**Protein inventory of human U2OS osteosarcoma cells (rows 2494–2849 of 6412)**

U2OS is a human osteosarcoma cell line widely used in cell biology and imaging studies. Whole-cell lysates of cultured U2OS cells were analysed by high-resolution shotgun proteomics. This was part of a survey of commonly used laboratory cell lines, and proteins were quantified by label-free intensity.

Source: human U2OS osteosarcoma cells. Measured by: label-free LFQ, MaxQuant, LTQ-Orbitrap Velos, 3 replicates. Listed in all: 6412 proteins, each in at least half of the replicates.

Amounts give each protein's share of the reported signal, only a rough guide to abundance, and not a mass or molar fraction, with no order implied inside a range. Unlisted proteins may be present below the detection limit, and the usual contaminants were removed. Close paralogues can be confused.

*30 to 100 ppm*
  Alpha- and gamma-adaptin-binding protein p34 (AAGAB)
  AP2-associated protein kinase 1 (AAK1)
  Peroxisomal acyl-coenzyme A oxidase 3 (ACOX3)
  Adipose-secreted signaling protein (ADISSP)
  ATPase family gene 2 protein homolog A (AFG2A)
  Protein ELYS (AHCTF1)
  LIM domain-containing protein ajuba (AJUBA)
  Aldehyde dehydrogenase family 16 member A1 (ALDH16A1)
  RNA demethylase ALKBH5 (ALKBH5)
  Anaphase-promoting complex subunit 7 (ANAPC7)
  Serine/threonine-protein phosphatase 6 regulatory ankyrin repeat subunit C (ANKRD52)
  Anoctamin-6 (ANO6)
  AP-3 complex subunit mu-1 (AP3M1)
  Amyloid-beta precursor protein (APP)
  Amyloid protein-binding protein 2 (APPBP2)
  Cotranscriptional regulator ARB2A (ARB2A)
  ADP-ribosylation factor GTPase-activating protein 2 (ARFGAP2)
  Rho GTPase-activating protein 12 (ARHGAP12)
  AT-rich interactive domain-containing protein 4B (ARID4B)
  Outer mitochondrial transmembrane helix translocase (ATAD1)
  Atlastin-1 (ATL1)
  Renin receptor (ATP6AP2)
  ATP synthase mitochondrial F1 complex assembly factor 1 (ATPAF1)
  Ataxin-10 (ATXN10)
  Tyrosine-protein kinase receptor UFO (AXL)
  Beta-1,3-glucosyltransferase (B3GLCT)
  Peptidyl-prolyl cis-trans isomerase (B4DN80)
  Bromodomain adjacent to zinc finger domain protein 2A (BAZ2A)
  B-cell receptor-associated protein 29 (BCAP29)
  Beclin-1 (BECN1)
  Bromodomain-containing protein 4 (BRD4)
  Mitotic checkpoint serine/threonine-protein kinase BUB1 beta (BUB1B)
  Uncharacterized protein C1orf50 (C1orf50)
  UPF0550 protein C7orf28 (C7orf28A)
  Splicing factor C9orf78 (C9orf78)
  Calmodulin-regulated spectrin-associated protein 2 (CAMSAP2)
  Macrophage-capping protein (CAPG)
  Calpain-5 (CAPN5)
  Histone-arginine methyltransferase CARM1 (CARM1)
  Caspase-7 (CASP7)
  Calpastatin (CAST)
  Caveolin-1 (CAV1)
  CD151 antigen (CD151)
  CD81 antigen (CD81)
  Parafibromin (CDC73)
  Cell surface hyaluronidase CEMIP2 (CEMIP2)
  Centrosomal protein of 131 kDa (CEP131)
  Centrosomal protein of 170 kDa (CEP170)
  MICOS complex subunit MIC25 (CHCHD6)
  Charged multivesicular body protein 6 (CHMP6)
  Cytosolic iron-sulfur assembly component 2B (CIAO2B)
  Anamorsin (CIAPIN1)
  CDGSH iron-sulfur domain-containing protein 1 (CISD1)
  CLIP-associating protein 2 (CLASP2)
  Chloride channel CLIC-like protein 1 (CLCC1)
  Conserved oligomeric Golgi complex subunit 6 (COG6)
  COMM domain-containing protein 10 (COMMD10)
  COMM domain-containing protein 2 (COMMD2)
  COMM domain-containing protein 6 (COMMD6)
  Coatomer subunit epsilon (COPE)
  Cleavage and polyadenylation specificity factor subunit 4 (CPSF4)
  Crooked neck-like protein 1 (CRNKL1)
  Casein kinase I isoform alpha (CSNK1A1/CSNK1A1L)
  RNA polymerase-associated protein CTR9 homolog (CTR9)
  Dipeptidyl peptidase 1 (CTSC)
  Pre-mRNA-splicing factor CWC22 homolog (CWC22)
  Uncharacterized protein CXorf38 (CXorf38)
  NADH-cytochrome b5 reductase 1 (CYB5R1)
  Lanosterol 14-alpha demethylase (CYP51A1)
  Cytohesin-3 (CYTH3)
  m7GpppX diphosphatase (DCPS)
  Dynactin subunit 3 (DCTN3)
  DCN1-like protein 1 (DCUN1D1)
  DCN1-like protein 5 (DCUN1D5)
  N(G),N(G)-dimethylarginine dimethylaminohydrolase 1 (DDAH1)
  DDRGK domain-containing protein 1 (DDRGK1)
  Probable ATP-dependent RNA helicase DDX56 (DDX56)
  Diacylglycerol O-acyltransferase 1 (DGAT1)
  7-dehydrocholesterol reductase (DHCR7)
  Protein diaphanous homolog 2 (DIAPH2)
  Disks large-associated protein 4 (DLGAP4)
  Dihydrolipoyllysine-residue succinyltransferase component of 2-oxoglutarate dehydrogenase complex, mitochondrial (DLST)
  DnaJ homolog subfamily B member 2 (DNAJB2)
  Dynein axonemal light chain 1 (DNAL1)
  Dynamin-binding protein (DNMBP)
  Dedicator of cytokinesis protein 7 (DOCK7)
  Diphthine methyl ester synthase (DPH5)
  Protein C-mannosyl-transferase DPY19L1 (DPY19L1)
  D-aminoacyl-tRNA deacylase 1 (DTD1)
  tRNA-dihydrouridine(20) synthase [NAD(P)+]-like (DUS2)
  RNA/RNP complex-1-interacting phosphatase (DUSP11)
  Dysferlin (DYSF)
  Eukaryotic translation elongation factor 1 epsilon-1 (EEF1E1)
  EH domain-binding protein 1-like protein 1 (EHBP1L1)
  Zinc phosphodiesterase ELAC protein 2 (ELAC2)
  Engulfment and cell motility protein 2 (ELMO2)
  Elongator complex protein 3 (ELP3)
  Elongator complex protein 4 (ELP4)
  Histone acetyltransferase p300 (EP300)
  EPM2A-interacting protein 1 (EPM2AIP1)
  Ergosterol biosynthetic protein 28 homolog (ERG28)
  Endoplasmic reticulum-Golgi intermediate compartment protein 1 (ERGIC1)
  Endoplasmic reticulum lectin 1 (ERLEC1)
  ESF1 homolog (ESF1)
  Exocyst complex component 2 (EXOC2)
  Exosome complex component RRP46 (EXOSC5)
  Exosome complex component RRP42 (EXOSC7)
  Exosome complex component RRP43 (EXOSC8)
  Exosome complex component RRP45 (EXOSC9)
  Acyl-CoA (8-3)-desaturase (FADS1)
  FAS-associated factor 1 (FAF1)
  FAST kinase domain-containing protein 5, mitochondrial (FASTKD5)
  Fibrillin-2 (FBN2)
  Ferrochelatase, mitochondrial (FECH)
  Mitochondrial fission 1 protein (FIS1)
  FK506-binding protein 15 (FKBP15)
  FERM domain-containing protein 6 (FRMD6)
  Ferritin light chain (FTL)
  Alpha-ketoglutarate-dependent dioxygenase FTO (FTO)
  Lysosomal alpha-glucosidase (GAA)
  Large ribosomal subunit protein mL64 (GADD45GIP1)
  Cyclin-G-associated kinase (GAK)
  N-acetylgalactosaminyltransferase 7 (GALNT7)
  Glutamine amidotransferase-like class 1 domain-containing protein 3, mitochondrial (GATD3)
  Cytokine-like nuclear factor N-PAC (GLYR1)
  Glia maturation factor beta (GMFB)
  N-acetylglucosamine-6-sulfatase (GNS)
  Golgin subfamily A member 3 (GOLGA3)
  Golgi integral membrane protein 4 (GOLIM4)
  Golgi reassembly-stacking protein 2 (GORASP2)
  G-patch domain and KOW motifs-containing protein (GPKOW)
  GPN-loop GTPase 1 (GPN1)
  Gasdermin-D (GSDMD)
  Transcription initiation factor IIE subunit beta (GTF2E2)
  General transcription factor IIF subunit 1 (GTF2F1)
  General transcription factor 3C polypeptide 3 (GTF3C3)
  GTP-binding protein 1 (GTPBP1)
  GTP-binding protein 10 (GTPBP10)
  Histone H1.4 (H1-4)
  Hyaluronan and proteoglycan link protein 1 (HAPLN1)
  Probable helicase with zinc finger domain (HELZ)
  E3 ubiquitin-protein ligase HERC2 (HERC2)
  Beta-hexosaminidase subunit beta (HEXB)
  3-hydroxyisobutyrate dehydrogenase, mitochondrial (HIBADH)
  Hypoxia-inducible factor 1-alpha inhibitor (HIF1AN)
  Protein Hook homolog 3 (HOOK3)
  Putative heat shock protein HSP 90-beta 2 (HSP90AB2P)
  Heat shock protein beta-8 (HSPB8)
  Huntingtin (HTT)
  U3 small nucleolar ribonucleoprotein protein IMP4 (IMP4)
  Integrator complex subunit 1 (INTS1)
  Integrator complex subunit 4 (INTS4)
  Interferon-stimulated 20 kDa exonuclease-like 2 (ISG20L2)
  Integrin alpha-3 (ITGA3)
  Protein ITPRID2 (ITPRID2)
  KH homology domain-containing protein 4 (KHDC4)
  Sickle tail protein homolog (KIAA1217)
  Kinesin-like protein KIF22 (KIF22)
  Kinesin-like protein KIF3A (KIF3A)
  Kinesin-like protein KIF3B (KIF3B)
  Kinesin-associated protein 3 (KIFAP3)
  Kinesin light chain 2 (KLC2)
  Laminin subunit beta-1 (LAMB1)
  Ragulator complex protein LAMTOR5 (LAMTOR5)
  La-related protein 7 (LARP7)
  Leucine--tRNA ligase, mitochondrial (LARS2)
  Galectin-3 (LGALS3)
  Lethal(2) giant larvae protein homolog 1 (LLGL1)
  Lipase maturation factor 2 (LMF2)
  Leucine-rich repeat-containing protein 47 (LRRC47)
  Volume-regulated anion channel subunit LRRC8C (LRRC8C)
  Putative RNA-binding protein Luc7-like 1 (LUC7L)
  Melanoma-associated antigen D1 (MAGED1)
  Mannosyl-oligosaccharide 1,2-alpha-mannosidase IB (MAN1A2)
  Methylcrotonoyl-CoA carboxylase subunit alpha, mitochondrial (MCCC1)
  tRNA (guanine-N(7)-)-methyltransferase (METTL1)
  N(6)-adenosine-methyltransferase catalytic subunit METTL3 (METTL3)
  Microfibrillar-associated protein 1 (MFAP1)
  MICAL-like protein 1 (MICALL1)
  MICOS complex subunit MIC13 (MICOS13)
  GATOR2 complex protein MIOS (MIOS)
  MOB kinase activator 2 (MOB2)
  Protein MON2 homolog (MON2)
  MORC family CW-type zinc finger protein 3 (MORC3)
  MAGUK p55 subfamily member 2 (MPP2)
  Large ribosomal subunit protein uL24m (MRPL24)
  Large ribosomal subunit protein uL3m (MRPL3)
  Large ribosomal subunit protein mL44 (MRPL44)
  Large ribosomal subunit protein mL50 (MRPL50)
  Large ribosomal subunit protein mL62 (MRPL58)
  Small ribosomal subunit protein bS16m (MRPS16)
  Small ribosomal subunit protein bS21m (MRPS21)
  Large ribosomal subunit protein mL65 (MRPS30)
  Metastasis-associated protein MTA1 (MTA1)
  Myotubularin-related protein 12 (MTMR12)
  Phosphatidylinositol-3,5-bisphosphate 3-phosphatase MTMR6 (MTMR6)
  Metaxin-2 (MTX2)
  Myelin expression factor 2 (MYEF2)
  N-alpha-acetyltransferase 35, NatC auxiliary subunit (NAA35)
  N-alpha-acetyltransferase 40 (NAA40)
  Asparaginyl-tRNA synthetase (NARS2)
  Nuclear cap-binding protein subunit 3 (NCBP3)
  Nuclear receptor coactivator 5 (NCOA5)
  Nuclear receptor corepressor 2 (NCOR2)
  Necdin (NDN)
  Protein NDRG3 (NDRG3)
  NADH dehydrogenase [ubiquinone] 1 alpha subcomplex subunit 13 (NDUFA13)
  NADH dehydrogenase [ubiquinone] 1 beta subcomplex subunit 10 (NDUFB10)
  Ubiquitin-like protein NEDD8 (NEDD8)
  Negative elongation factor C/D (NELFCD)
  Ribosome quality control complex subunit NEMF (NEMF)
  Omega-amidase NIT2 (NIT2)
  60S ribosomal export protein NMD3 (NMD3)
  RNA-binding protein NOB1 (NOB1)
  Nucleolar protein 6 (NOL6)
  5'-nucleotidase domain-containing protein 2 (NT5DC2)
  Tudor-interacting repair regulator protein (NUDT16L1)
  Kinetochore protein Nuf2 (NUF2)
  Protein numb homolog (NUMB)
  Nuclear pore complex protein Nup153 (NUP153)
  Nucleolar and spindle-associated protein 1 (NUSAP1)
  Occludin (OCLN)
  OGFR protein (OGFR)
  Protein OS-9 (OS9)
  Prolyl 3-hydroxylase 1 (P3H1)
  RNA polymerase II-associated factor 1 homolog (PAF1)
  Poly(A) polymerase alpha (PAPOLA)
  Poly(A)-specific ribonuclease PARN (PARN)
  Protein mono-ADP-ribosyltransferase PARP9 (PARP9)
  Protein PAT1 homolog 1 (PATL1)
  PRKC apoptosis WT1 regulator protein (PAWR)
  3-phosphoinositide-dependent protein kinase 1 (PDPK1/PDPK2P)
  Pyridoxal-dependent decarboxylase domain-containing protein 1 (PDXDC1)
  Phosphorylated adapter RNA export protein (PHAX)
  Phosphorylase b kinase regulatory subunit beta (PHKB)
  PIH1 domain-containing protein 1 (PIH1D1)
  Peptidyl-prolyl cis-trans isomerase NIMA-interacting 4 (PIN4)
  PIN2/TERF1-interacting telomerase inhibitor 1 (PINX1)
  PITH domain-containing protein 1 (PITHD1)
  Phosphatidylinositol transfer protein alpha isoform (PITPNA)
  Presequence protease, mitochondrial (PITRM1)
  Phosphomannomutase 1 (PMM1)
  Protein O-glucosyltransferase 3 (POGLUT3)
  DNA polymerase delta subunit 2 (POLD2)
  DNA-directed RNA polymerase II subunit RPB7 (POLR2G)
  DNA-directed RNA polymerases I, II, and III subunit RPABC5 (POLR2L)
  DNA-directed RNA polymerase III subunit RPC1 (POLR3A)
  Protein phosphatase 1F (PPM1F)
  Serine/threonine-protein phosphatase 1 regulatory subunit 10 (PPP1R10)
  Nuclear inhibitor of protein phosphatase 1 (PPP1R8)
  Melanoma antigen preferentially expressed in tumors (PRAME)
  DNA primase large subunit (PRIM2)
  Proteasome subunit beta type-2 (PSMB2)
  Proteasome assembly chaperone 4 (PSMG4)
  Pentatricopeptide repeat-containing protein 1, mitochondrial (PTCD1)
  Prostaglandin reductase 2 (PTGR2)
  Pseudouridylate synthase 7 homolog (PUS7)
  Pyridine nucleotide-disulfide oxidoreductase domain-containing protein 1 (PYROXD1)
  Rab-like protein 6 (RABL6)
  RalA-binding protein 1 (RALBP1)
  RNA guanine-N7 methyltransferase activating subunit (RAMAC)
  Ran-binding protein 3 (RANBP3)
  Pre-mRNA-splicing factor RBM22 (RBM22)
  RNA-binding protein 27 (RBM27)
  RNA-binding protein 38 (RBM38)
  RNA-binding motif, single-stranded-interacting protein 2 (RBMS2)
  Replication factor C subunit 3 (RFC3)
  GTP-binding protein Rheb (RHEB)
  Chaperone Ric-8A (RIC8A)
  Rho-associated protein kinase 1 (ROCK1)
  Ubiquitin carboxyl-terminal hydrolase L5 (RP11-101E13.2-007)
  Ribosome production factor 1 (RPF1)
  Regulation of nuclear pre-mRNA domain-containing protein 1A (RPRD1A)
  Small ribosomal subunit protein uS14 (RPS29)
  Ribosomal protein S6 kinase alpha-1 (RPS6KA1)
  Ras-related protein R-Ras (RRAS)
  Ribosomal RNA processing protein 1 homolog B (RRP1B)
  RNA polymerase-associated protein RTF1 homolog (RTF1)
  RUN and FYVE domain-containing protein 1 (RUFY1)
  RUS family member 1 (RUSF1)
  Protein SAAL1 (SAAL1)
  Protein Smaug homolog 1 (SAMD4A)
  Succinate dehydrogenase [ubiquinone] iron-sulfur subunit, mitochondrial (SDHB)
  Histone-lysine N-methyltransferase SETD7 (SETD7)
  Splicing factor 1 (SF1)
  Sideroflexin-3 (SFXN3)
  SH3 domain-binding protein 4 (SH3BP4)
  Endophilin-B2 (SH3GLB2)
  SHC-transforming protein 1 (SHC1)
  Sigma non-opioid intracellular receptor 1 (SIGMAR1)
  Signal-induced proliferation-associated protein 1 (SIPA1)
  S-phase kinase-associated protein 1 (SKP1)
  Solute carrier family 12 member 2 (SLC12A2)
  Solute carrier family 2, facilitated glucose transporter member 1 (SLC2A1)
  SRA stem-loop-interacting RNA-binding protein, mitochondrial (SLIRP)
  SWI/SNF-related matrix-associated actin-dependent regulator of chromatin subfamily D member 1 (SMARCD1)
  Serine/threonine-protein kinase SMG1 (SMG1)
  Sphingomyelin phosphodiesterase 4 (SMPD4)
  Protein-lysine N-trimethyltransferase SMYD5 (SMYD5)
  NHP2-like protein 1 (SNU13)
  Sorting nexin-17 (SNX17)
  Sorting nexin-18 (SNX18)
  Sorting nexin-3 (SNX3)
  C-Jun-amino-terminal kinase-interacting protein 4 (SPAG9)
  Sperm protein associated with the nucleus on the X chromosome B1 (SPANXB1)
  Maspardin (SPG21)
  SPRY domain-containing protein 4 (SPRYD4)
  Serine palmitoyltransferase 1 (SPTLC1)
  Sequestosome-1 (SQSTM1)
  Serine/arginine-rich splicing factor 2 (SRSF2)
  Serine/arginine-rich splicing factor 6 (SRSF6)
  Serine/threonine-protein kinase 3 (STK3)
  Serine/threonine-protein kinase 4 (STK4)
  SURP and G-patch domain-containing protein 2 (SUGP2)
  Supervillin (SVIL)
  Transcription initiation factor TFIID subunit 2 (TAF2)
  Transcription initiation factor TFIID subunit 6 (TAF6)
  Transcription initiation factor TFIID subunit 7 (TAF7)
  Protein TASOR (TASOR)
  Testis-expressed protein 10 (TEX10)
  Probable tRNA(His) guanylyltransferase (THG1L)
  THO complex subunit 1 (THOC1)
  Mitochondrial import inner membrane translocase subunit TIM50 (TIMM50)
  Transmembrane protein 87A (TMEM87A)
  Transmembrane and ubiquitin-like domain-containing protein 2 (TMUB2)
  Thioredoxin-related transmembrane protein 2 (TMX2)
  Tripartite motif-containing protein 5 (TRIM5)
  E3 ubiquitin-protein ligase TRIP12 (TRIP12)
  Thyroid receptor-interacting protein 6 (TRIP6)
  tRNA-splicing endonuclease subunit Sen15 (TSEN15)
  tRNA-splicing endonuclease subunit Sen34 (TSEN34)
  Terminal uridylyltransferase 7 (TUT7)
  Ubiquitin-associated protein 1 (UBAP1)
  E3 ubiquitin-protein ligase UBR1 (UBR1)
  Protein unc-45 homolog A (UNC45A)
  Unconventional prefoldin RPB5 interactor 1 (URI1)
  Ubiquitin carboxyl-terminal hydrolase 1 (USP1)
  Ubiquitin carboxyl-terminal hydrolase 3 (USP3)
  Ubiquitin carboxyl-terminal hydrolase 4 (USP4)
  Synaptic vesicle membrane protein VAT-1 homolog-like (VAT1L)
  Protein virilizer homolog (VIRMA)
  Vacuolar protein sorting-associated protein 28 homolog (VPS28)
  Vacuolar protein sorting-associated protein 33B (VPS33B)
  Actin nucleation-promoting factor WASL (WASL)
  WD repeat and HMG-box DNA-binding protein 1 (WDHD1)
  WD repeat-containing protein 11 (WDR11)
  pre-mRNA 3' end processing protein WDR33 (WDR33)
  WD repeat-containing protein 41 (WDR41)
  WD repeat domain phosphoinositide-interacting protein 2 (WIPI2)
  DNA repair protein complementing XP-C cells (XPC)
  Exportin-7 (XPO7)
  Y-box-binding protein 3 (YBX3)
  Zinc finger CCCH domain-containing protein 18 (ZC3H18)
  Zinc finger MYM-type protein 3 (ZMYM3)
  Zinc finger protein 148 (ZNF148)
  Zinc finger protein 512 (ZNF512)